**Proximity partners of wild-type SGTA in SGTA-knockout human HepG2 cells, compared with free BioID2**

SGTA is a cytosolic co-chaperone that binds the hydrophobic transmembrane segment of newly made tail-anchored membrane proteins. It passes them to the BAG6 complex (BAG6, UBL4A and GET4) for delivery to the ER targeting factor TRC40. Here wild-type SGTA was fused to the promiscuous biotin ligase BioID2 and expressed in HepG2 liver cancer cells whose own SGTA gene had been knocked out. Biotinylated neighbours were captured on streptavidin and compared with captures from cells expressing Myc-tagged BioID2 alone.

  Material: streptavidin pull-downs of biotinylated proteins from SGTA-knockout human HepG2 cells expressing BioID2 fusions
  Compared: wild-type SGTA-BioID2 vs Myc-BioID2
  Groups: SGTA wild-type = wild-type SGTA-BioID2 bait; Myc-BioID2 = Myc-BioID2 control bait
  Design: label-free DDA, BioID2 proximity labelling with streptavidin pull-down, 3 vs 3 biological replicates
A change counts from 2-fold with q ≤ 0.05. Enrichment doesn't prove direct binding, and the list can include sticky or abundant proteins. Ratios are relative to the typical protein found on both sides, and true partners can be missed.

Of 952 proteins tested, 45 were enriched.

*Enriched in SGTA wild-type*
gene,accession,protein_name,fold_change
SGTA,O43765,Small glutamine-rich tetratricopeptide repeat-containing protein alpha,2000×
SCFD1,Q8WVM8,Sec1 family domain-containing protein 1,7.3×
VPS13C,Q709C8,Intermembrane lipid transfer protein VPS13C,4.6×
MAVS,Q7Z434,Mitochondrial antiviral-signaling protein,4.2×
HSPA4L,O95757,Heat shock 70 kDa protein 4L,4.2×
PPP6R1,Q9UPN7,Serine/threonine-protein phosphatase 6 regulatory subunit 1,3.2×
AKAP1,Q92667,"A-kinase anchor protein 1, mitochondrial",3×
SUGT1,Q9Y2Z0,Protein SGT1 homolog,2.8×
HPD,P32754,4-hydroxyphenylpyruvate dioxygenase,2.8×
SMG9,Q9H0W8,Nonsense-mediated mRNA decay factor SMG9,2.8×
ARFGAP3,Q9NP61,ADP-ribosylation factor GTPase-activating protein 3,2.7×
ST13/ST13P5/ST13P4,P50502,Hsc70-interacting protein,2.6×
WASL,O00401,Actin nucleation-promoting factor WASL,2.6×
TCAF1,Q9Y4C2,TRPM8 channel-associated factor 1,2.5×
LRSAM1,Q6UWE0,E3 ubiquitin-protein ligase LRSAM1,2.5×
ARFGAP2,Q8N6H7,ADP-ribosylation factor GTPase-activating protein 2,2.4×
RSU1,Q15404,Ras suppressor protein 1,2.4×
TWF2,Q6IBS0,Twinfilin-2,2.3×
DIP2B,Q9P265,Disco-interacting protein 2 homolog B,2.3×
DYNC1LI2,O43237,Cytoplasmic dynein 1 light intermediate chain 2,2.3×
GGA2,Q9UJY4,ADP-ribosylation factor-binding protein GGA2,2.3×
DNAJA1,P31689,DnaJ homolog subfamily A member 1,2.2×
DNAJB1,P25685,DnaJ homolog subfamily B member 1,2.2×
HSPA4,P34932,Heat shock 70 kDa protein 4,2.1×
SMG8,Q8ND04,Nonsense-mediated mRNA decay factor SMG8,2.1×
ARHGAP17,Q68EM7,Rho GTPase-activating protein 17,2.1×
WIPF2,Q8TF74,WAS/WASL-interacting protein family member 2,2.1×
HSPH1,Q92598,Heat shock protein 105 kDa,2.1×
TRIM25,Q14258,E3 ubiquitin/ISG15 ligase TRIM25,2.1×
ARFGAP1,Q8N6T3,ADP-ribosylation factor GTPase-activating protein 1,2.1×
GAMT,Q14353,Guanidinoacetate N-methyltransferase,2×
NECAP2,Q9NVZ3,Adaptin ear-binding coat-associated protein 2,2×
UBXN4,Q92575,UBX domain-containing protein 4,2×

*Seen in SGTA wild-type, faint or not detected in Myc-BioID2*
gene,accession,description,replicates_detected
BAG6,P46379,Large proline-rich protein BAG6,3/3
UBL4A,P11441,Ubiquitin-like protein 4A,3/3
GET4,Q7L5D6,Golgi to ER traffic protein 4 homolog,3/3
CTSA,P10619,Lysosomal protective protein,3/3
ATAD1,Q8NBU5,Outer mitochondrial transmembrane helix translocase,3/3
PIAS1,O75925,E3 SUMO-protein ligase PIAS1,3/3
PLIN4,Q96Q06,Perilipin-4,3/3
BAG3,O95817,BAG family molecular chaperone regulator 3,3/3
RBCK1,Q9BYM8,RanBP-type and C3HC4-type zinc finger-containing protein 1,3/3
TAB2,Q9NYJ8,TGF-beta-activated kinase 1 and MAP3K7-binding protein 2,3/3
SYNJ2,O15056,Synaptojanin-2,3/3
ANXA2/ANXA2P2,P07355,Annexin A2,3/3

The three BAG6 complex subunits, BAG6, UBL4A and GET4, were found only with the SGTA bait, and the mitochondrial tail-anchored protein MAVS was enriched about fourfold. Cytosolic chaperones and co-chaperones (HSPA4, HSPA4L, HSPH1, DNAJA1, DNAJB1, ST13, SUGT1) also rise, in line with SGTA's TPR domain binding Hsp70 and Hsp90. Proximity labelling marks neighbours and not only direct binders, and free BioID2 spreads into the nucleus, so nuclear proteins lean towards the control.